## Protein abundance in rosette leaves of hydroponically grown Arabidopsis thaliana under full nutrition [1-229 of 1837]

Arabidopsis thaliana Col-0 plants were grown on soil, moved to a diluted Hoagland hydroponic solution and kept on complete nutrient medium. Whole rosette leaves were harvested, and their total protein extracts were digested and measured by label-free LC-MS/MS. These plants serve as the well-fed control in a study of copper and iron deficiency.

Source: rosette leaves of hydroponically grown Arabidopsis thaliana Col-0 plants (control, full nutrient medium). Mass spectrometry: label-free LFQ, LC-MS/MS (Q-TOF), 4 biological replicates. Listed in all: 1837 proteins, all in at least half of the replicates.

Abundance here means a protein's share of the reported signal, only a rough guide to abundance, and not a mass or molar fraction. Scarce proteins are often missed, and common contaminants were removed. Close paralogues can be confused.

Rank,Gene,Name,Abundance (ppm)
1,rbcL,Ribulose bisphosphate carboxylase large chain,99000
2,RBCS-3B/RBCS-2B,"Ribulose bisphosphate carboxylase small subunit 3B, chloroplastic",36000
3,RCA,"Ribulose bisphosphate carboxylase/oxygenase activase, chloroplastic",25000
4,atpB,"ATP synthase subunit beta, chloroplastic",23000
5,PSBO1,"Oxygen-evolving enhancer protein 1-1, chloroplastic",20000
6,RBCS-1A,"Ribulose bisphosphate carboxylase small subunit 1A, chloroplastic",17000
7,atpA,"ATP synthase subunit alpha, chloroplastic",16000
8,BCA1,"Beta carbonic anhydrase 1, chloroplastic",16000
9,PGK1,"Phosphoglycerate kinase 1, chloroplastic",13000
10,GAPB,"Glyceraldehyde-3-phosphate dehydrogenase GAPB, chloroplastic",11000
11,PSBP1,"Oxygen-evolving enhancer protein 2-1, chloroplastic",10000
12,LHB1B1,"Chlorophyll a-b binding protein, chloroplastic",10000
13,FBA2,"Fructose-bisphosphate aldolase 2, chloroplastic",9900
14,TGG1,Myrosinase 1,9700
15,GAPA1,"Glyceraldehyde-3-phosphate dehydrogenase GAPA1, chloroplastic",9500
16,LHCB1.3/LHCB1.2/LHCB1.1,"Chlorophyll a-b binding protein 1, chloroplastic",8400
17,PSBQ1,"Oxygen-evolving enhancer protein 3-1, chloroplastic",8200
18,PSAD2/psaD1,"Photosystem I reaction center subunit II-2, chloroplastic",8100
19,PSBQ2,"Oxygen-evolving enhancer protein 3-2, chloroplastic",7400
20,TKL-1,"Transketolase-1, chloroplastic",7100
21,psbB,Photosystem II CP47 reaction center protein,7000
22,GAPC1,"Glyceraldehyde-3-phosphate dehydrogenase GAPC1, cytosolic",6700
23,GLN2,"Glutamine synthetase, chloroplastic/mitochondrial",6600
24,psbC,Photosystem II CP43 reaction center protein,6500
25,ESM1,GDSL esterase/lipase ESM1,6500
26,MS1,5-methyltetrahydropteroyltriglutamate--homocysteine methyltransferase 1,6500
27,DRT112,"Plastocyanin major isoform, chloroplastic",6300
28,LHCB2.1,"Chlorophyll a-b binding protein 2.1, chloroplastic",6100
29,LHCB6,"Chlorophyll a-b binding protein, chloroplastic",5400
30,GLO1,Glycolate oxidase 1,5400
31,CPN60B1,"Chaperonin 60 subunit beta 1, chloroplastic",5100
32,LOX2,"Lipoxygenase 2, chloroplastic",5000
33,TUFA,"Elongation factor Tu, chloroplastic",4800
34,HSP70-1,Heat shock 70 kDa protein 1,4800
35,LHCB5,"Chlorophyll a-b binding protein CP26, chloroplastic",4500
36,GLU1,"Ferredoxin-dependent glutamate synthase 1, chloroplastic/mitochondrial",4400
37,At3g55800,"Sedoheptulose-1,7-bisphosphatase, chloroplastic",4400
38,SHM1,"Serine hydroxymethyltransferase 1, mitochondrial",4400
39,LOS1,Elongation factor 2,4200
40,psaC,Photosystem I iron-sulfur center,4200
41,ATPD,"ATP synthase subunit delta, chloroplastic",4200
42,CPN60A1,"Chaperonin 60 subunit alpha 1, chloroplastic",4100
43,LFNR1,"Ferredoxin--NADP reductase, leaf isozyme 1, chloroplastic",4100
44,FBA1,"Fructose-bisphosphate aldolase 1, chloroplastic",4100
45,A2/A4/A3/…,Elongation factor 1-alpha 2,4000
46,GGAT1,Glutamate--glyoxylate aminotransferase 1,4000
47,CAT3,Catalase-3,3800
48,CSP41B,"Chloroplast stem-loop binding protein of 41 kDa b, chloroplastic",3800
49,LHCA3,"Photosystem I chlorophyll a/b-binding protein 3-1, chloroplastic",3800
50,At5g08690/At5g08670/At5g08680,"ATP synthase subunit beta-2, mitochondrial",3400
51,At1g32060,"Phosphoribulokinase, chloroplastic",3300
52,CPN20,"20 kDa chaperonin, chloroplastic",3300
53,GLDP1,"Glycine dehydrogenase (decarboxylating) 1, mitochondrial",3300
54,TGG2,Myrosinase 2,3300
55,GDCST,"Aminomethyltransferase, mitochondrial",3300
56,LHCB3,"Chlorophyll a-b binding protein 3, chloroplastic",3200
57,ATPC1,"ATP synthase gamma chain 1, chloroplastic",3200
58,CLPC1,"Chaperone protein ClpC1, chloroplastic",3100
59,PSAF,"Photosystem I reaction center subunit III, chloroplastic",3000
60,ENO2,Bifunctional enolase 2/transcriptional activator,2900
61,psbE,Cytochrome b559 subunit alpha,2900
62,SAHH1,Adenosylhomocysteinase 1,2800
63,psbD,Photosystem II D2 protein,2800
64,petC,"Cytochrome b6-f complex iron-sulfur subunit, chloroplastic",2800
65,LHCB4.2,"Chlorophyll a-b binding protein CP29.2, chloroplastic",2700
66,RBCS-1B,"Ribulose bisphosphate carboxylase small subunit 1B, chloroplastic",2700
67,petA,Cytochrome f,2600
68,HSP70-6,"Heat shock 70 kDa protein 6, chloroplastic",2600
69,VHA-A,V-type proton ATPase catalytic subunit A,2500
70,APX1,"L-ascorbate peroxidase 1, cytosolic",2500
71,atpE,"ATP synthase epsilon chain, chloroplastic",2400
72,CFBP1,"Fructose-1,6-bisphosphatase 1, chloroplastic",2400
73,TIM,"Triosephosphate isomerase, chloroplastic",2400
74,LHCA1,"Chlorophyll a-b binding protein 6, chloroplastic",2400
75,ACT7,Actin-7,2300
76,FBA8,"Fructose-bisphosphate aldolase 8, cytosolic",2300
77,RPL12C/RPL12A,Large ribosomal subunit protein bL12cx,2200
78,CPEFG,"Elongation factor G, chloroplastic",2200
79,TUBA4/TUBA2,Tubulin alpha-4 chain,2200
80,GAPA2,"Glyceraldehyde-3-phosphate dehydrogenase GAPA2, chloroplastic",2200
81,psbA,Photosystem II protein D1,2100
82,FTSH2,"ATP-dependent zinc metalloprotease FTSH 2, chloroplastic",2100
83,MDH1/MDH2,"Malate dehydrogenase 1, cytoplasmic",2100
84,HPR,"Glycerate dehydrogenase HPR, peroxisomal",2100
85,VHA-B1,V-type proton ATPase subunit B1,2100
86,HSP90-3/HSP90-4,Heat shock protein 90-3,2000
87,BAS1,"2-Cys peroxiredoxin BAS1, chloroplastic",2000
88,CYP20-3,"Peptidyl-prolyl cis-trans isomerase CYP20-3, chloroplastic",2000
89,PTAC16,"Protein PLASTID TRANSCRIPTIONALLY ACTIVE 16, chloroplastic",2000
90,CP29B,"RNA-binding protein CP29B, chloroplastic",1900
91,LHCA2,"Photosystem I chlorophyll a/b-binding protein 2, chloroplastic",1900
92,GRF1,14-3-3-like protein GF14 chi,1900
93,CTIMC,"Triosephosphate isomerase, cytosolic",1900
94,PGLP1B/PGLP1A,"Phosphoglycolate phosphatase 1B, chloroplastic",1900
95,PSAN,"Photosystem I reaction center subunit N, chloroplastic",1900
96,PSAH2,"Photosystem I reaction center subunit VI-2, chloroplastic",1900
97,At4g23670,AT4G23670 protein,1900
98,TUBB3/TUBB2,Tubulin beta-3 chain,1900
99,ADK1,Adenosine kinase 1,1900
100,PSBO2,"Oxygen-evolving enhancer protein 1-2, chloroplastic",1900
101,RBG7,Glycine-rich RNA-binding protein 7,1700
102,LHCB4.1,"Chlorophyll a-b binding protein CP29.1, chloroplastic",1700
103,GSA2,"Glutamate-1-semialdehyde 2,1-aminomutase 2, chloroplastic",1700
104,PPC2,Phosphoenolpyruvate carboxylase 2,1700
105,PETs,"Polyprotein of EF-Ts, chloroplastic",1700
106,PMDH2,"Malate dehydrogenase 2, peroxisomal",1700
107,PSAE1,"Photosystem I reaction center subunit IV A, chloroplastic",1700
108,GSTF9,Glutathione S-transferase F9,1700
109,atpF,"ATP synthase subunit b, chloroplastic",1600
110,CSP41A,"Chloroplast stem-loop binding protein of 41 kDa a, chloroplastic",1600
111,CAT2,Catalase-2,1600
112,FTSH5,"ATP-dependent zinc metalloprotease FTSH 5, chloroplastic",1600
113,LPD1,"Dihydrolipoyl dehydrogenase 1, mitochondrial",1600
114,EIF4A1,Eukaryotic initiation factor 4A-1,1500
115,LFNR2,"Ferredoxin--NADP reductase, leaf isozyme 2, chloroplastic",1500
116,GSTF2/GSTF3,Glutathione S-transferase F2,1500
117,At1g53240,"Malate dehydrogenase 1, mitochondrial",1500
118,CICDH,Cytosolic isocitrate dehydrogenase [NADP],1500
119,HSP90-5,"Heat shock protein 90-5, chloroplastic",1500
120,At1g03680,"Thioredoxin M1, chloroplastic",1400
121,THI1,"Thiamine thiazole synthase, chloroplastic",1400
122,OASA1,Cysteine synthase 1,1400
123,CP12-1,"Calvin cycle protein CP12-1, chloroplastic",1400
124,PRXIIE,"Peroxiredoxin-2E, chloroplastic",1400
125,PDE334,AT4g32260/F10M6_100,1400
126,RPI3,"Probable ribose-5-phosphate isomerase 3, chloroplastic",1400
127,BCA2,"Beta carbonic anhydrase 2, chloroplastic",1400
128,BIP2,Heat shock 70 kDa protein BIP2,1400
129,At4g02530,"Thylakoid lumenal 16.5 kDa protein, chloroplastic",1300
130,AOR,"NADPH-dependent alkenal/one oxidoreductase, chloroplastic",1300
131,UGP2,UTP--glucose-1-phosphate uridylyltransferase 2,1300
132,LHCA4,"Chlorophyll a-b binding protein 4, chloroplastic",1300
133,OASB,"Cysteine synthase, chloroplastic/chromoplastic",1300
134,MDAR1,"Monodehydroascorbate reductase 1, peroxisomal",1300
135,PRXQ,"Peroxiredoxin Q, chloroplastic",1300
136,At2g37660,"Uncharacterized protein At2g37660, chloroplastic",1300
137,RPS1,Small ribosomal subunit protein bS1c,1300
138,CHLI1,"Magnesium-chelatase subunit ChlI-1, chloroplastic",1300
139,CYP38,"Peptidyl-prolyl cis-trans isomerase CYP38, chloroplastic",1300
140,ALDH11A3,NADP-dependent glyceraldehyde-3-phosphate dehydrogenase,1300
141,METK4,S-adenosylmethionine synthase 4,1200
142,AGT1,Serine--glyoxylate aminotransferase,1200
143,At5g19510,Elongation factor 1-beta 2,1200
144,PSBS,"Photosystem II 22 kDa protein, chloroplastic",1200
145,AAC1,"ADP,ATP carrier protein 1, mitochondrial",1200
146,At2g07698,ATP synthase subunit alpha,1200
147,PREP1,"Presequence protease 1, chloroplastic/mitochondrial",1200
148,TL29,"Thylakoid lumenal 29 kDa protein, chloroplastic",1200
149,HEMC,"Porphobilinogen deaminase, chloroplastic",1100
150,At1g13930,Nodulin-related protein 2,1100
151,DHAR1,"Glutathione S-transferase DHAR1, mitochondrial",1100
152,RPP0B,Large ribosomal subunit protein uL10y,1100
153,RPS18A,Small ribosomal subunit protein uS13z/uS13y/uS13x,1100
154,HSP90-7,Endoplasmin homolog,1100
155,RIDA,"Reactive Intermediate Deaminase A, chloroplastic",1100
156,At2g10940,At2g10940/F15K19.1,1100
157,NDK1,Nucleoside diphosphate kinase 1,1100
158,CAS,"Calcium sensing receptor, chloroplastic",1100
159,At3g58610,"Ketol-acid reductoisomerase, chloroplastic",1100
160,HCF136,"Photosystem II stability/assembly factor HCF136, chloroplastic",1100
161,CDC48A/CDC48E/CDC48D,Cell division control protein 48 homolog A,1100
162,MDAR5,"Monodehydroascorbate reductase, chloroplastic/mitochondrial",1100
163,CURT1B,"Protein CURVATURE THYLAKOID 1B, chloroplastic",1100
164,CSD2,"Superoxide dismutase [Cu-Zn] 2, chloroplastic",1100
165,ASP5,"Aspartate aminotransferase, chloroplastic",1100
166,RPSaA,Small ribosomal subunit protein uS2z,1100
167,ACP4,"Acyl carrier protein 4, chloroplastic",1000
168,At1g56190,"Phosphoglycerate kinase 2, chloroplastic",1000
169,PGK3,"Phosphoglycerate kinase 3, cytosolic",1000
170,GER3,Germin-like protein subfamily 3 member 3,1000
171,SHM4,Serine hydroxymethyltransferase 4,1000
172,DHAR3,"Glutathione S-transferase DHAR3, chloroplastic",1000
173,CYP19-1,Peptidyl-prolyl cis-trans isomerase CYP19-1,1000
174,At1g70730,"Probable phosphoglucomutase, cytoplasmic 2",1000
175,APS1,"ATP sulfurylase 1, chloroplastic",1000
176,At1g57720,Probable elongation factor 1-gamma 2,1000
177,GSTF8,"Glutathione S-transferase F8, chloroplastic",990
178,CHLP,"Geranylgeranyl diphosphate reductase, chloroplastic",990
179,PSAL,"Photosystem I reaction center subunit XI, chloroplastic",980
180,TCTP1,Translationally-controlled tumor protein 1,950
181,psaB,Photosystem I P700 chlorophyll a apoprotein A2,950
182,RPL1,Large ribosomal subunit protein uL1c,950
183,PHS2,"Alpha-glucan phosphorylase 2, cytosolic",940
184,GSTU20,Glutathione S-transferase U20,940
185,PSBR,"Photosystem II 10 kDa polypeptide, chloroplastic",920
186,PER34,Peroxidase 34,920
187,At5g58330,"Malate dehydrogenase [NADP], chloroplastic",910
188,At5g42765,Plasma membrane fusion protein,910
189,RPL12B,Large ribosomal subunit protein uL11y,890
190,MTHFR1,Methylenetetrahydrofolate reductase (NADH) 1,890
191,NADP-ME2,NADP-dependent malic enzyme 2,880
192,GLO2,Glycolate oxidase 2,870
193,PAP6,"Plastid-lipid-associated protein 6, chloroplastic",860
194,PGM1,"2,3-bisphosphoglycerate-independent phosphoglycerate mutase 1",850
195,ACT2/ACT8,Actin-2,850
196,THF1,"Protein THYLAKOID FORMATION 1, chloroplastic",850
197,HSP70-3,Heat shock 70 kDa protein 3,840
198,ADH2,Alcohol dehydrogenase class-3,830
199,CP33,"RNA-binding protein CP33, chloroplastic",830
200,PPA6,"Soluble inorganic pyrophosphatase 6, chloroplastic",820
201,LAP1,Leucine aminopeptidase 1,820
202,MP3,Probable steroid-binding protein 3,810
203,HSP70-15,Heat shock 70 kDa protein 15,810
204,CORI3,Cystine lyase CORI3,800
205,PORB,"Protochlorophyllide reductase B, chloroplastic",800
206,TRXM2,"Thioredoxin M2, chloroplastic",790
207,FBA5,"Fructose-bisphosphate aldolase 5, cytosolic",790
208,GLX1,Lactoylglutathione lyase GLX1,790
209,RPE,"Ribulose-5-phosphate-3-epimerase, chloroplastic",780
210,RPL3A,Large ribosomal subunit protein uL3c,780
211,psaA,Photosystem I P700 chlorophyll a apoprotein A1,780
212,RPL6,Large ribosomal subunit protein uL6c,780
213,CYP74A,"Allene oxide synthase, chloroplastic",780
214,CYP18-4,Peptidyl-prolyl cis-trans isomerase CYP18-4,770
215,VHA-E1,V-type proton ATPase subunit E1,770
216,At1g67280,"Probable lactoylglutathione lyase, chloroplastic",760
217,ENODL2,Early nodulin-like protein 2,760
218,NIR1,"Ferredoxin--nitrite reductase, chloroplastic",750
219,At1g30230,Elongation factor 1-delta 1,750
220,At5g06290,"2-Cys peroxiredoxin BAS1-like, chloroplastic",750
221,RPS3A,Small ribosomal subunit protein uS3z,750
222,CP29A,"29 kDa ribonucleoprotein, chloroplastic",740
223,CPN60,"Chaperonin CPN60, mitochondrial",740
224,GLN1-2,Glutamine synthetase cytosolic isozyme 1-2,740
225,RPL11,Large ribosomal subunit protein uL11c,740
226,RPS8A,Small ribosomal subunit protein eS8z,730
227,RPL15,Large ribosomal subunit protein uL15c,730
228,GLYK,"D-glycerate 3-kinase, chloroplastic",730
229,PSB27-1,"Photosystem II repair protein PSB27-H1, chloroplastic",710

The large and small subunits of Rubisco and Rubisco activase lead the list, followed by chloroplast ATP synthase, the oxygen-evolving proteins of photosystem II and Calvin cycle enzymes, as expected for photosynthetic leaf tissue. Myrosinase 1 (TGG1) also ranks high, which fits the glucosinolate-myrosinase defence system of Brassicaceae leaves.